Title: Plasmodium falciparum PF3D7_0617300 (RRM domain-containing protein)

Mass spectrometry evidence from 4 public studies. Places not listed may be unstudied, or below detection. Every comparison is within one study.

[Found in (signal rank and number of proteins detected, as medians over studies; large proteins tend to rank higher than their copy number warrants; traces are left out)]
cultured cells (Plasmodium falciparum with Homo sapiens); no. 620 of 2500 (1 study)
stage V gametocytes; no. 660 of 2300 (1 study)
cultured cells; no. 1500 of 4100 (1 study)
asexual blood stage (Plasmodium falciparum with Homo sapiens); no. 2900 of 5900 (1 study)
gametocytes; no. 2900 of 4300 (1 study)